**C1qc (Complement C1q subcomponent subunit C), Mus musculus [Q02105]**

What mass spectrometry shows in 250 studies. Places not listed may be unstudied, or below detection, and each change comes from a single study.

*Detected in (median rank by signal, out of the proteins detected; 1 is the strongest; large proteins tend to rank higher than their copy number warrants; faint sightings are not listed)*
ascites — no. 120 of 1500 (2 studies, 120 to 130)
cultured microglia — no. 400 of 7000 (1 study)
J774A.1 cells — no. 420 of 5900 (1 study)
peritoneal macrophages — no. 480 of 6800 (1 study)
cerebrospinal fluid — no. 260 of 1500 (6 studies, 160 to 360)
blood plasma — no. 150 of 450 (18 studies, middle half 140 to 190)
blood serum — no. 130 of 310 (6 studies, 98 to 180)
splenic red pulp macrophages — no. 670 of 6400 (1 study)
efferent mesenteric lymph — no. 170 of 350 (1 study)
dentate gyrus — no. 660 of 3800 (2 studies, 540 to 770)
afferent mesenteric lymph — no. 200 of 330 (1 study)
blood plasma (Mus musculus with Candida albicans) — no. 230 of 450 (1 study)
cardiomyocytes — no. 840 of 5500 (1 study)
microglia — no. 900 of 6000 (9 studies, middle half 520 to 1200)
peritoneal exudate cells — no. 810 of 4700 (1 study)
synovial fluid — no. 520 of 2000 (1 study)
spinal cord macrophages — no. 1200 of 8400 (1 study)
immortalized bone marrow-derived macrophages — no. 1000 of 3900 (4 studies, 620 to 1700)
pancreatic ductal adenocarcinoma xenograft (Homo sapiens with Mus musculus) — no. 860 of 2800 (1 study)
bone marrow-derived macrophages — no. 1300 of 5600 (10 studies, middle half 760 to 1700)
preosteoclasts — no. 1300 of 5600 (1 study)
cortex — no. 1200 of 4200 (3 studies, 1200 to 2700)
immortalized macrophages — no. 1100 of 3400 (2 studies, 820 to 1400)
thoracic aorta — no. 1700 of 7900 (1 study)
aortic arch — no. 630 of 1000 (2 studies, 210 to 1000)
bloodstream-form parasites (Trypanosoma brucei brucei with Mus musculus) — no. 1500 of 5300 (1 study)
peritoneal mast cells — no. 1500 of 4700 (1 study)
gonadal white adipocytes — no. 1900 of 7600 (1 study)
bronchoalveolar lavage fluid — no. 960 of 1900 (2 studies, 220 to 1700)
sciatic nerve — no. 1800 of 6700 (4 studies, 1000 to 3100)
kidney glomerulus — no. 2100 of 8800 (1 study)
visceral adipose tissue — no. 1800 of 6300 (2 studies, 1600 to 2100)
olfactory bulb — no. 1400 of 3600 (1 study)
blood myeloid cells — no. 1900 of 6000 (1 study)
BV-2 cells — no. 2200 of 8100 (1 study)
neuroblastoma tumor — no. 2300 of 8200 (2 studies, 890 to 3700)
hippocampus — no. 1800 of 4500 (31 studies, middle half 1300 to 2400)
cerebral cortex — no. 2200 of 6600 (9 studies, middle half 1700 to 3500)
brain — no. 2000 of 5800 (21 studies, middle half 1400 to 2800)
bone marrow-derived dendritic cells — no. 1400 of 2600 (1 study)
adipose tissue — no. 2300 of 6500 (1 study)
striatum — no. 1900 of 4700 (3 studies, 880 to 2100)
subcutaneous white adipose tissue — no. 2200 of 6100 (3 studies, 1500 to 2400)
subcutaneous adipose tissue — no. 2300 of 6200 (2 studies, 1900 to 2700)
peripheral nerve — no. 1600 of 2900 (1 study)
thymus — no. 2600 of 7900 (2 studies, 2000 to 3200)
bone marrow-derived dendritic cells (Mus musculus with Murine coronavirus) — no. 1500 of 2600 (1 study)
mesangial cells — no. 1900 of 3500 (1 study)
aorta — no. 2100 of 4400 (3 studies, 2000 to 2500)
hypothalamus — no. 2800 of 7100 (2 studies, 1900 to 3700)
spleen — no. 3100 of 8100 (5 studies, 2400 to 5900)
BMA3.1A7 cells — no. 2700 of 5500 (1 study)
cortical GFP-negative cells — no. 2100 of 3200 (1 study)
liver-recruited macrophages — no. 2600 of 4600 (1 study)
corpus callosum — no. 2800 of 5100 (2 studies, 2100 to 3400)
dorsal root ganglion — no. 3600 of 8800 (2 studies, 3000 to 4300)
lung tumor — no. 2900 of 5500 (1 study)
gonadal adipose tissue — no. 3100 of 6400 (1 study)
brown adipose tissue — no. 3100 of 6000 (4 studies, 3000 to 4000)
prefrontal cortex — no. 3100 of 6200 (3 studies, 3100 to 3600)
macrophages — no. 3000 of 5500 (2 studies, 2500 to 3400)
frontal cortex — no. 2600 of 4200 (1 study)
heart — no. 2400 of 3600 (4 studies, 1400 to 4000)
tendon — no. 2500 of 3600 (1 study)
brain endothelial cells — no. 3200 of 5500 (1 study)
cortico-hippocampal neurons — no. 2600 of 3800 (1 study)
kidney — no. 3500 of 6600 (5 studies, 2700 to 6400)
paw skin — no. 3800 of 6900 (2 studies, 3300 to 4200)
right atrium — no. 3400 of 5500 (1 study)
glomerulus — no. 3900 of 7200 (2 studies, 2200 to 5700)
glomeruli — no. 4600 of 9700 (1 study)
colon — no. 4300 of 8200 (2 studies, 4100 to 4500)
liver — no. 3800 of 6400 (17 studies, middle half 3400 to 4200)
lung — no. 4100 of 7100 (4 studies, 2000 to 5500)
jejunum — no. 4200 of 7600 (2 studies, 2000 to 6500)
hippocampal graft (Homo sapiens with Mus musculus) — no. 4400 of 7600 (1 study)
thalamus — no. 4800 of 8800 (1 study)
stomach — no. 4500 of 7700 (1 study)
CD4+ T cells — no. 4400 of 7100 (1 study)
ovary — no. 4100 of 5900 (1 study)
embryonic fibroblasts — no. 5100 of 8800 (1 study)
bone marrow — no. 4900 of 7600 (2 studies, 4200 to 5600)
pancreas — no. 5000 of 7400 (2 studies, 4700 to 5300)

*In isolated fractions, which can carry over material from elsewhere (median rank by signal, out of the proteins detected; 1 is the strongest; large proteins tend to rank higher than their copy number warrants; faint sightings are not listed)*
bone marrow-derived macrophages, extracellular vesicles — no. 33 of 830 (1 study)
blood serum, extracellular vesicles (Mus musculus with Leishmania infantum) — no. 50 of 280 (1 study)
blood serum, chylomicrons — no. 83 of 320 (1 study)
astrocytes, culture medium — no. 340 of 3400 (1 study)
bone marrow-derived macrophages, culture medium — no. 210 of 1200 (1 study)
blood plasma, extracellular vesicles — no. 300 of 1500 (3 studies, 84 to 340)
brain, extracellular vesicles — no. 580 of 3700 (1 study)
bone marrow-derived macrophages, phagosomes — no. 500 of 2100 (1 study)
cerebral cortex, cytosol — no. 1200 of 8200 (1 study)
hippocampus, synaptosomes — no. 1100 of 5600 (2 studies, 520 to 1600)
hippocampus, cytosol — no. 1400 of 7800 (1 study)
J774 macrophages, light membranes — no. 910 of 3100 (1 study)
spinal cord, insoluble fraction — no. 1000 of 3800 (1 study)
cerebral cortex, synaptosomes — no. 2000 of 8100 (1 study)

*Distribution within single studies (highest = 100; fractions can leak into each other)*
cultured microglia 100, microglia 94, BV-2 cells 8
brain 100, liver 35, kidney 33
subcutaneous white adipose tissue 100, spleen 73, gonadal adipose tissue 56, brain 51, down to large intestine 21

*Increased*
day 17 vs day 11 [amniotic fluid of mouse fetuses]: quantified only in day 17 (n=3)
high-fat diet vs normal chow diet [aorta arch of adult male Ldlr-/- mice]: 6.6x (n=5)
high-fat diet vs regular chow diet, 3 months [aorta of Ldlr-deficient mice]: 32x (n=4)
high-fat diet vs regular chow diet, 6 months [aorta of Ldlr-deficient mice]: 24x (n=4)
12 days after Trypanosoma brucei brucei infection vs before infection, in control Black mice [blood plasma of C57BL/6 (Black) mice]: 2x (n=3)
adenine-induced chronic kidney disease vs control diet, both vehicle-treated [blood serum of adult male C57BL/6JCrl mice]: 1.6x (n=5)
Compound 27 Elovl1 inhibitor (5 days) vs vehicle [cytoplasmic fraction of bone marrow cells from INR leukemic mice co-cultured with bone marrow endothelial cells]: 3x (n=3)
Compound 27 Elovl1 inhibitor (7 days) vs vehicle [membrane fraction of bone marrow cells from INR leukemic mice co-cultured with bone marrow endothelial cells]: 4.5x (n=3)
LPS plus dexamethasone vs LPS alone (24 h) [bone marrow-derived macrophages differentiated in vitro with M-CSF from C57BL/6J mice]: 1.7x (n=4)
4 weeks vs 1 week of age [brain of C57BL/6J mice]: 2.8x (n=9)
repetitive mild closed head injury with vehicle vs naive uninjured [brain of adult male C57BL/6 mice]: 2.2x (n=4)
18 months vs 3 months of age, A30P transgenic [cerebrospinal fluid of mice]: 3.2x (n=6)
DSS colitis vs untreated [FFPE colon tissue of mice]: quantified only in DSS (n=3)
lysolecithin lesion at 7 dpi vs no injection [corpus callosum of mice]: 3.5x (n=4)
lysolecithin lesion at 14 dpi vs no injection [corpus callosum of mice]: 4.7x (n=5)
treated vs untreated [distal colon of mice]: 2.2x (n=8)
spared nerve injury vs sham, 7 days after surgery [L3-5 dorsal root ganglia of 12-week-old male mice]: 2.2x (n=6)
spared nerve injury vs sham, 10 days after surgery [L3-5 dorsal root ganglia of 4-week-old male mice]: 1.8x (n=6)
spared nerve injury vs sham, 10 days after surgery [L3-5 dorsal root ganglia of 12-week-old female mice]: 2x (n=6)
spared nerve injury vs sham, 10 days after surgery [L3-5 dorsal root ganglia of 12-week-old male mice]: 2.4x (n=6); this study has 2 more such comparisons
8 weeks high-fat diet vs 8 weeks regular chow [epididymal visceral white adipose tissue of mice]: 3.9x (n=5)
4 weeks high-fat diet then 4 weeks chow vs 8 weeks regular chow [epididymal visceral white adipose tissue of mice]: 2.3x (n=5)
Nrf2 knockout vs wild type [hippocampus of mice]: 2.8x (n=6)
5xFAD vs wild type [hippocampus of mice]: 2x (n=6)
Tg-SwDI vs wild type, both placebo treated [hippocampus of female mice]: 2.2x (n=4)
extracellular lipid IVa vs extracellular Kdo2-lipid A (1 ng/mL, 24 h) [immortalized bone-marrow-derived macrophages from mice]: 5.2x (n=3)
unilateral ureteral obstruction vs sham operation [kidney of adult mice]: quantified only in UUO (n=5)
liver-specific Uox knockout vs control [kidney of mice with hepatocyte-specific Uox deletion and control mice]: 1.8x (n=6)
anti-THSD7A IgG vs control IgG, in wild-type mice [isolated glomeruli of mice]: 4.1x (n=7)
CCl4 vs olive oil control [liver of male C57BL/6 mice]: 2.1x (n=3)
advanced NASH (fibrotic) vs normal [liver of mice]: 3x (n=8)
hepatocyte-specific Atg7 knockout vs control [cytoplasmic fraction of livers from 3-month-old C57BL/6 mice]: 3.4x
with gut microbiota vs germ-free, both fed echium oil diet [liver of mice]: 1.6x (n=5)
fast food-mimicking diet vs low-fat diet, both at 22 °C for 24 weeks [liver of adult male mice]: 2.3x (n=6)
bleomycin-induced fibrosis at day 28 vs healthy day 0 [lung tissue of mice]: 2.7x (n=4)
bleomycin vs saline, in Vcan heterozygous mice [lung tissue of mice]: 4.5x (n=3)
bleomycin (21 days) vs PBS, in wild type [lung of adult C57BL/6J mice]: 1.6x (n=3)
Ba-EVs (periodontitis model) vs control EVs [extracellular vesicles from mouse macrophage cultures]: 1.5x (n=3)
CpG vs mock [MutuDC dendritic cell line from mouse]: 19x (n=3)
rd10 (vehicle-treated) vs normal C57BL/6J [neural retina of mice at postnatal day 18]: quantified only in rd10 vehicle (n=4)
cerulein-induced acute pancreatitis vs sham [pancreas of mice]: 2.1x (n=6)
Pkp2 conditional knockout vs control [right ventricle of mice]: 1.8x (n=5)
high-fat diet, L-NAME and chronic hypoxia vs standard chow diet [right ventricle of adult mice]: 2.5x (n=4)
chronic hypoxia vs standard chow diet (normoxia) [right ventricle of adult mice]: 1.7x (n=4)
spared nerve injury vs sham surgery, 7 days after [sciatic nerve of 4-week-old female mice]: 3x (n=6)
spared nerve injury vs sham surgery, 14 days after [sciatic nerve of 4-week-old female mice]: 2.3x (n=5)
spared nerve injury vs sham surgery, 14 days after [sciatic nerve of 4-week-old male mice]: 2.6x (n=6)
imiquimod with vehicle gel vs vehicle gel only [back skin of adult mice]: 1.9x (n=6)
4 weeks vs 1 week of age [spleen of C57BL/6J mice]: 1.9x (n=10)
glutamatergic neuron-specific Fbxo7 knockout vs wild type [synaptic membrane fraction from striatum of mice]: 3.6x (n=3)
smooth muscle-specific LRP1 knockout vs wild type [superior mesenteric artery of 14-week-old mice]: 8.2x (n=4)

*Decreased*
5 days after Trypanosoma brucei brucei infection vs before infection, in haptoglobin-knockout mice [blood plasma of haptoglobin-knockout mice]: 1.9x (n=4)
malaria-associated ARDS at 7 days post-infection vs uninfected control [serum of adult male DBA/2 mice]: 2.3x (n=4)
malaria-associated ARDS at 9 days post-infection vs uninfected control [serum of adult male DBA/2 mice]: 2.4x (n=4)
methyl beta-cyclodextrin (24 h) vs vehicle [membrane fraction of bone marrow cells from INR leukemic mice cultured ex vivo]: 2.4x (n=3)
LPS (10 ng/ml, 24 h) vs untreated [bone marrow-derived macrophages differentiated in vitro with M-CSF from C57BL/6J mice]: 1.5x (n=4)
pexidartinib (PLX3397) microglia depletion vs untreated control [cerebrospinal fluid of 3-month-old C57BL/6J mice]: 20x (n=9)
medium from Atg7 knockout adipocytes vs medium from wild type adipocytes, both on high-fat diet [medium conditioned for 24 h by gonadal white adipose tissue adipocytes from high-fat-diet-fed mice]: 1.6x (n=4)
Kdm5b knockout pool vs wild type [immortalized adult-derived mouse microglial (IMG) cells]: 2.8x (n=3)
LPS (24 h) vs untreated, in wild type cells [immortalized adult-derived mouse microglial (IMG) cells]: 4.4x (n=3)
Kdm5b knockout pool vs wild type, both untreated [immortalized adult-derived mouse microglial (IMG) cells]: 3.6x (n=3)
Kdm5b knockout pool vs wild type, both with 50 mM ethanol for 24 h [immortalized adult-derived mouse microglial (IMG) cells]: 4.5x (n=3)
Kdm5b knockout pool vs wild type, both with interleukin-4 for 24 h [immortalized adult-derived mouse microglial (IMG) cells]: 3.1x (n=3)
extracellular Kdo2-lipid A (1 ng/mL, 24 h) vs untreated [immortalized bone-marrow-derived macrophages from mice]: 5.2x (n=3)
transfected Kdo2-lipid A (1 ng/mL, 24 h) vs untreated [immortalized bone-marrow-derived macrophages from mice]: 2.3x (n=3)
Pam3CSK4 priming then transfected Kdo2-lipid A vs untreated [immortalized bone-marrow-derived macrophages from mice]: 2.5x (n=3)
Mycobacterium tuberculosis infection (MOI 5, 24 h) vs uninfected [J774.2 mouse macrophage cells]: 2.6x (n=3)
Coxiella burnetii infection vs uninfected [extracellular vesicles from J774 mouse macrophage cultures]: 4.3x
sepsis-associated acute kidney injury vs sepsis without kidney injury, both 24 h after LPS [kidney of adult male C57BL/6 mice]: 1.5x (n=6)
NPLC0393 vs no NPLC0393, both with CCl4 [liver of male C57BL/6 mice]: 1.9x (n=3)
hepatocyte Tsc1 knockout vs wild type [livers of adult female mice after 24 h fasting]: 1.5x (n=4)
lanifibranor (30 mg/kg, 21 days) vs vehicle [liver of female Lal-/- (lysosomal acid lipase-deficient) mice]: 2.4x (n=4)
Neisseria OMVs (50 µg/mL, 24 h) vs PBS [mouse macrophages in culture]: 8.4x (n=3)
RANKL vs no RANKL, both with M-CSF and arginine [preosteoclasts derived from mouse bone marrow cells cultured with M-CSF]: 3.1x (n=4)
cold (5 °C) vs thermoneutral (30 °C), 3 weeks [subcutaneous white adipose tissue of male C57BL/6J mice]: 1.7x (n=5)

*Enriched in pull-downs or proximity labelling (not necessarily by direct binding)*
anti-RBM5 rabbit antibody pull-down vs no-antibody control, wild type [brain tissue of wild-type and R6/2 Huntington's disease model mice, co-immunoprecipitation]: quantified only in WT RBM5 rabbit Ab (n=4)
anti-α1 IP vs anti-Gria2/3 control IP [immunoprecipitates from mouse hippocampus extract]: 2.3x (n=4)
anti-PER2 immunoprecipitation vs IgG control, wild-type extract [immunoprecipitates from liver nuclear extracts of mice]: 2.6x (n=2)
biotin added vs no biotin, after yeast cell uptake [streptavidin pull-downs from mouse MuTuDC dendritic cells expressing TurboID-IRAP]: quantified only in with biotin (n=4)
PSD-targeted TurboID vs no TurboID [streptavidin pull-downs from somatosensory cortex of Tlx3-Cre mice (layer 5 IT neurons)]: 2.9x (n=2)
PSD-targeted TurboID vs no TurboID [streptavidin pull-downs from somatosensory cortex of Sim1-Cre mice (layer 5 PT neurons)]: 2.7x (n=2)

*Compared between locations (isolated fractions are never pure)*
isolated brain endothelial cells vs full brain tissue [Mus musculus]: 2.3x lower (n=4)
kidney vs brain [Mus musculus]: 2.7x lower (n=2)
kidney vs brain [Mus musculus]: 3x lower (n=2)
kidney vs liver, ZT7 [Mus musculus nuclear extract]: 2.7x lower (n=3)
liver vs brain [Mus musculus]: 2.9x lower (n=2)
lung vs liver, ZT7 [Mus musculus nuclear extract]: 1.6x lower (n=3)
sorted mast cells vs total peritoneal exudate cells [Mus musculus]: 2.9x lower (n=6)